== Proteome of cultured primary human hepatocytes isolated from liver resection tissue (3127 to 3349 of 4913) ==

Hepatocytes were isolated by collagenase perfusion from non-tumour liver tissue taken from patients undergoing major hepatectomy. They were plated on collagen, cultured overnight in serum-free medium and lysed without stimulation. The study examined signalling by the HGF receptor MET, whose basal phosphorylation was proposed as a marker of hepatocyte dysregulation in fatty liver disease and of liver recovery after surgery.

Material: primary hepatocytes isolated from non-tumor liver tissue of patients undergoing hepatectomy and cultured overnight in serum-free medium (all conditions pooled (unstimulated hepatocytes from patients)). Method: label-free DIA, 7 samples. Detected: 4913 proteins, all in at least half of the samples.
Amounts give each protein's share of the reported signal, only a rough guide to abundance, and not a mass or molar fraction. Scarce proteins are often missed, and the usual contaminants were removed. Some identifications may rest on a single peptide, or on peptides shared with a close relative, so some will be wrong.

Spermatogenesis-associated protein 20 (SPATA20): 11 ppm; Squalene monooxygenase (SQLE): 11 ppm; SH2 domain-containing protein 4A (SH2D4A): 11 ppm; Protein LSM12 (LSM12): 11 ppm; Actin nucleation-promoting factor WASL (WASL): 11 ppm; Rhotekin (RTKN): 11 ppm; Putative peptidyl-tRNA hydrolase PTRHD1 (PTRHD1): 11 ppm; Inosine triphosphate pyrophosphatase (ITPA): 11 ppm; E3 ubiquitin-protein ligase AMFR (AMFR): 11 ppm; Peroxisomal biogenesis factor 19 (PEX19): 11 ppm; Patatin-like phospholipase domain-containing protein 6 (PNPLA6): 11 ppm; ATP-dependent RNA helicase DHX30 (DHX30): 11 ppm; N-alpha-acetyltransferase 50 (NAA50): 11 ppm; Cathelicidin antimicrobial peptide (CAMP): 11 ppm; Bis(5'-adenosyl)-triphosphatase (FHIT): 11 ppm; Small ribosomal subunit protein uS11m (MRPS11): 11 ppm; Programmed cell death protein 2-like (PDCD2L): 11 ppm; Ephrin type-A receptor 2 (EPHA2): 11 ppm; Ras-related protein Rab-8B (RAB8B): 11 ppm; Large ribosomal subunit protein eL39 (RPL39/RPL39P5): 11 ppm; Plasma alpha-L-fucosidase (FUCA2): 11 ppm; Leucine-rich repeat flightless-interacting protein 2 (LRRFIP2): 11 ppm; Tryptophan--tRNA ligase, mitochondrial (WARS2): 11 ppm; Golgi to ER traffic protein 4 homolog (GET4): 11 ppm; ATP synthase mitochondrial F1 complex assembly factor 2 (ATPAF2): 11 ppm.
Charged multivesicular body protein 2b (CHMP2B): 11 ppm; E3 ubiquitin-protein ligase RNF213 (RNF213): 11 ppm; Zinc finger CCHC domain-containing protein 8 (ZCCHC8): 11 ppm; Small ribosomal subunit protein uS7m (MRPS7): 11 ppm; UDP-N-acetylglucosamine--peptide N-acetylglucosaminyltransferase 110 kDa subunit (OGT): 11 ppm; Sickle tail protein homolog (KIAA1217): 11 ppm; Protein PET100 homolog, mitochondrial (PET100): 11 ppm; Ras-associated and pleckstrin homology domains-containing protein 1 (RAPH1): 11 ppm; Signal transducing adapter molecule 1 (STAM): 11 ppm; Phosphatidylinositol 5-phosphate 4-kinase type-2 gamma (PIP4K2C): 11 ppm; PDZ domain-containing protein GIPC2 (GIPC2): 11 ppm; Large ribosomal subunit protein mL66 (MRPS18A): 11 ppm; Very long chain fatty acid elongase 5 (ELOVL5): 11 ppm; Inositol-trisphosphate 3-kinase C (ITPKC): 11 ppm; Importin-9 (IPO9): 10 ppm; Bcl2-associated agonist of cell death (BAD): 10 ppm; Oxysterol-binding protein-related protein 9 (OSBPL9): 10 ppm; Alpha-2-antiplasmin (SERPINF2): 10 ppm; Caveolin-1 (CAV1): 10 ppm; Sorting nexin-4 (SNX4): 10 ppm; Bifunctional 3'-phosphoadenosine 5'-phosphosulfate synthase 1 (PAPSS1): 10 ppm; Myotrophin (MTPN): 10 ppm; Pre-mRNA-splicing factor SPF27 (BCAS2): 10 ppm; High mobility group nucleosome-binding domain-containing protein 5 (HMGN5): 10 ppm; Acyl-coenzyme A thioesterase MBLAC2 (MBLAC2): 10 ppm.
Coactosin-like protein (COTL1): 10 ppm; Tensin-3 (TNS3): 10 ppm; Dual specificity mitogen-activated protein kinase kinase 4 (MAP2K4): 10 ppm; Casein kinase II subunit alpha' (CSNK2A2): 10 ppm; WD repeat-containing protein 44 (WDR44): 10 ppm; Lysozyme C (LYZ): 10 ppm; Probable ATP-dependent RNA helicase DDX56 (DDX56): 10 ppm; Complement factor H-related protein 2 (CFHR2): 10 ppm; Chromodomain-helicase-DNA-binding protein 4 (CHD4): 10 ppm; CCR4-NOT transcription complex subunit 2 (CNOT2): 10 ppm; Ubiquitin-conjugating enzyme E2 E1 (UBE2E1): 10 ppm; Biogenesis of lysosome-related organelles complex 1 subunit 2 (BLOC1S2): 10 ppm; Platelet glycoprotein 4 (CD36): 10 ppm; WD repeat-containing protein 18 (WDR18): 10 ppm; Lysophosphatidic acid phosphatase type 6 (ACP6): 10 ppm; Iron-responsive element-binding protein 2 (IREB2): 10 ppm; Complement C5 (C5): 10 ppm; High mobility group nucleosome-binding domain-containing protein 3 (HMGN3): 10 ppm; V-type proton ATPase subunit D (ATP6V1D): 10 ppm; Pre-mRNA-processing factor 17 (CDC40): 10 ppm; Protein FAM151A (FAM151A): 10 ppm; Proline-rich AKT1 substrate 1 (AKT1S1): 10 ppm; Quinone oxidoreductase PIG3 (TP53I3): 10 ppm; 5-aminolevulinate synthase, non-specific, mitochondrial (ALAS1): 10 ppm; CMP-N-acetylneuraminate-beta-galactosamide-alpha-2,3-sialyltransferase 1 (ST3GAL1): 10 ppm.
Protein transport protein Sec16B (SEC16B): 10 ppm; Pre-B-cell leukemia transcription factor-interacting protein 1 (PBXIP1): 10 ppm; Ubiquitin-conjugating enzyme E2 A (UBE2A): 10 ppm; Cleavage and polyadenylation specificity factor subunit 1 (CPSF1): 10 ppm; Small ribosomal subunit protein uS2m (MRPS2): 10 ppm; Cytoplasmic 60S subunit biogenesis factor ZNF622 (ZNF622): 10 ppm; Pleckstrin homology-like domain family B member 2 (PHLDB2): 10 ppm; Insulin-like growth factor-binding protein 1 (IGFBP1): 10 ppm; Monoacylglycerol lipase ABHD6 (ABHD6): 10 ppm; WD repeat-containing protein 13 (WDR13): 10 ppm; Mitochondrial adenyl nucleotide antiporter SLC25A25 (SLC25A25): 10 ppm; Peroxisomal targeting signal 1 receptor (PEX5): 10 ppm; Transformer-2 protein homolog alpha (TRA2A): 10 ppm; Deoxyguanosine kinase, mitochondrial (DGUOK): 10 ppm; Vesicle-associated membrane protein 7 (VAMP7): 10 ppm; Exportin-4 (XPO4): 10 ppm; Hepatocyte nuclear factor 4-alpha (HNF4A): 10 ppm; BCL2/adenovirus E1B 19 kDa protein-interacting protein 3 (BNIP3): 9.9 ppm; Methionine synthase (MTR): 9.9 ppm; Protein LZIC (LZIC): 9.9 ppm; Endoplasmic reticulum-Golgi intermediate compartment protein 3 (ERGIC3): 9.9 ppm; RUS family member 1 (RUSF1): 9.9 ppm; BAG family molecular chaperone regulator 3 (BAG3): 9.9 ppm; Peptidyl-prolyl cis-trans isomerase G (PPIG): 9.9 ppm; Insulin receptor (INSR): 9.9 ppm.
Prolyl 3-hydroxylase 1 (P3H1): 9.9 ppm; Carbonic anhydrase 14 (CA14): 9.9 ppm; EARP and GARP complex-interacting protein 1 (EIPR1): 9.9 ppm; Induced myeloid leukemia cell differentiation protein Mcl-1 (MCL1): 9.8 ppm; Cyclin-G-associated kinase (GAK): 9.8 ppm; Protein ITPRID2 (ITPRID2): 9.8 ppm; 5'(3')-deoxyribonucleotidase, cytosolic type (NT5C): 9.8 ppm; Pinin (PNN): 9.8 ppm; Endoplasmic reticulum metallopeptidase 1 (ERMP1): 9.8 ppm; Proteasome activator complex subunit 4 (PSME4): 9.8 ppm; Golgi phosphoprotein 3 (GOLPH3): 9.8 ppm; Nuclear factor 1 C-type (NFIC): 9.8 ppm; Programmed cell death protein 4 (PDCD4): 9.8 ppm; F-box/LRR-repeat protein 8 (FBXL8): 9.8 ppm; Phosphatidylinositol 4-kinase type 2-alpha (PI4K2A): 9.7 ppm; Unconventional myosin-Id (MYO1D): 9.7 ppm; E3 ubiquitin-protein ligase PPP1R11 (PPP1R11): 9.7 ppm; Ribonuclease P protein subunit p25-like protein (RPP25L): 9.7 ppm; Membrane progestin receptor epsilon (PAQR9): 9.7 ppm; BPTF-associated chromatin complex component 1 (BACC1): 9.7 ppm; ELKS/Rab6-interacting/CAST family member 1 (ERC1): 9.7 ppm; Acyl-CoA 6-desaturase (FADS2): 9.7 ppm; Protein mono-ADP-ribosyltransferase PARP4 (PARP4): 9.7 ppm; Vacuolar protein sorting-associated protein 16 homolog (VPS16): 9.7 ppm; Protein FAM98A (FAM98A): 9.7 ppm.
Dol-P-Man:Man(7)GlcNAc(2)-PP-Dol alpha-1,6-mannosyltransferase (ALG12): 9.7 ppm; Protein YIPF6 (YIPF6): 9.6 ppm; Dimethyladenosine transferase 2, mitochondrial (TFB2M): 9.6 ppm; Histone-arginine methyltransferase CARM1 (CARM1): 9.6 ppm; Exportin-7 (XPO7): 9.6 ppm; Gamma-aminobutyric acid receptor-associated protein-like 2 (GABARAPL2): 9.6 ppm; Four and a half LIM domains protein 1 (FHL1): 9.6 ppm; Cytokine-like nuclear factor N-PAC (GLYR1): 9.6 ppm; Elongator complex protein 3 (ELP3): 9.6 ppm; Coagulation factor VII (F7): 9.6 ppm; Gamma-interferon-inducible lysosomal thiol reductase (IFI30): 9.6 ppm; Nucleoplasmin-3 (NPM3): 9.6 ppm; Insulin-like growth factor-binding protein 2 (IGFBP2): 9.6 ppm; Probable ribosome biogenesis protein RLP24 (RSL24D1): 9.5 ppm; Acetyl-coenzyme A transporter 1 (SLC33A1): 9.5 ppm; Reticulophagy regulator 1 (RETREG1): 9.5 ppm; E3 ubiquitin-protein ligase RNF185 (RNF185): 9.5 ppm; LIM domain and actin-binding protein 1 (LIMA1): 9.5 ppm; Glutamine-dependent NAD(+) synthetase (NADSYN1): 9.5 ppm; Queuine tRNA-ribosyltransferase accessory subunit 2 (QTRT2): 9.5 ppm; SHC-transforming protein 1 (SHC1): 9.5 ppm; Cingulin-like protein 1 (CGNL1): 9.4 ppm; Probable proline--tRNA ligase, mitochondrial (PARS2): 9.4 ppm; Evolutionarily conserved signaling intermediate in Toll pathway, mitochondrial (ECSIT): 9.4 ppm; Glycogen synthase kinase-3 beta (GSK3B): 9.4 ppm.
Protein diaphanous homolog 2 (DIAPH2): 9.4 ppm; Liprin-beta-1 (PPFIBP1): 9.4 ppm; UDP-N-acetylglucosamine transporter (SLC35A3): 9.4 ppm; BolA-like protein 3 (BOLA3): 9.4 ppm; Mitogen-activated protein kinase 14 (MAPK14): 9.4 ppm; Utrophin (UTRN): 9.4 ppm; Palladin (PALLD): 9.4 ppm; Nucleolar transcription factor 1 (UBTF): 9.4 ppm; Methyl-CpG-binding protein 2 (MECP2): 9.4 ppm; Golgin subfamily B member 1 (GOLGB1): 9.3 ppm; Zinc finger protein ZPR1 (ZPR1): 9.3 ppm; Peroxisomal ATPase PEX1 (PEX1): 9.3 ppm; Pre-mRNA-splicing factor RBM22 (RBM22): 9.3 ppm; DGAT1/2-independent enzyme synthesizing storage lipids (TMEM68): 9.3 ppm; BRISC and BRCA1-A complex member 2 (BABAM2): 9.3 ppm; Deoxyuridine 5'-triphosphate nucleotidohydrolase, mitochondrial (DUT): 9.3 ppm; Exportin-T (XPOT): 9.3 ppm; Protein cornichon homolog 4 (CNIH4): 9.3 ppm; CCN family member 1 (CCN1): 9.3 ppm; Alkaline phosphatase, tissue-nonspecific isozyme (ALPL): 9.3 ppm; Small ribosomal subunit protein mS31 (MRPS31): 9.2 ppm; Protein S100-A16 (S100A16): 9.2 ppm; Protein OS-9 (OS9): 9.2 ppm; Charged multivesicular body protein 3 (CHMP3): 9.2 ppm; Polyisoprenoid diphosphate/phosphate phosphohydrolase PLPP6 (PLPP6): 9.2 ppm.
DNA-directed RNA polymerases I, II, and III subunit RPABC5 (POLR2L): 9.2 ppm; GTP-binding protein 4 (GTPBP4): 9.2 ppm; Complex I intermediate-associated protein 30, mitochondrial (NDUFAF1): 9.2 ppm; Large ribosomal subunit protein bL19m (MRPL19): 9.2 ppm; Signal transducer and activator of transcription 6 (STAT6): 9.2 ppm; Cytochrome c oxidase copper chaperone (COX17): 9.2 ppm; Phenylalanine--tRNA ligase, mitochondrial (FARS2): 9.2 ppm; Nuclear pore complex protein Nup107 (NUP107): 9.2 ppm; Thymosin beta-10 (TMSB10): 9.1 ppm; Serine palmitoyltransferase 1 (SPTLC1): 9.1 ppm; Large ribosomal subunit protein bL27m (MRPL27): 9.1 ppm; Putative WAS protein family homolog 3 (WASH3P/WASH2P): 9.1 ppm; SUN domain-containing protein 2 (SUN2): 9.1 ppm; Protein Red (IK): 9.1 ppm; Signal recognition particle 19 kDa protein (SRP19): 9.1 ppm; Ras-related GTP-binding protein C (RRAGC/RRAGD): 9.1 ppm; Dystrobrevin alpha (DTNA): 9.1 ppm; Caspase-1 (CASP1): 9.1 ppm; Tetratricopeptide repeat protein 9C (TTC9C): 9.1 ppm; Butyrophilin subfamily 2 member A1 (BTN2A1): 9.1 ppm; WD repeat-containing protein 43 (WDR43): 9 ppm; Ribosome biogenesis protein BOP1 (BOP1): 9 ppm; Protein argonaute-1 (AGO1): 9 ppm; Sorting nexin-27 (SNX27): 9 ppm; Complement C1r subcomponent-like protein (C1RL): 9 ppm.
TOM1-like protein 1 (TOM1L1): 9 ppm; Double-strand-break repair protein rad21 homolog (RAD21): 9 ppm; Nuclear factor 1 B-type (NFIB): 9 ppm; HLA class II histocompatibility antigen, DR alpha chain (HLA-DRA): 9 ppm; Leucine-rich repeat transmembrane neuronal protein 1 (LRRTM1): 9 ppm; Interferon-related developmental regulator 2 (IFRD2): 9 ppm; Glycolipid transfer protein (GLTP): 9 ppm; Probable E3 ubiquitin-protein ligase HERC4 (HERC4): 9 ppm; Phospholipid scramblase 4 (PLSCR4): 9 ppm; Notchless protein homolog 1 (NLE1): 8.9 ppm; Putative bifunctional UDP-N-acetylglucosamine transferase and deubiquitinase ALG13 (ALG13): 8.9 ppm; Barrier-to-autointegration factor (BANF1): 8.9 ppm; Vesicle transport protein USE1 (USE1): 8.9 ppm; Synaptopodin (SYNPO): 8.9 ppm; Antigen peptide transporter 2 (TAP2): 8.9 ppm; Tripartite motif-containing protein 26 (TRIM26): 8.9 ppm; VPS35 endosomal protein-sorting factor-like (VPS35L): 8.9 ppm; Serine protease hepsin (HPN): 8.9 ppm; Maspardin (SPG21): 8.9 ppm; Syntaxin-binding protein 2 (STXBP2): 8.9 ppm; Cancer-related nucleoside-triphosphatase (NTPCR): 8.9 ppm; Presenilin-associated rhomboid-like protein, mitochondrial (PARL): 8.8 ppm; Ribosome biogenesis protein WDR12 (WDR12): 8.8 ppm.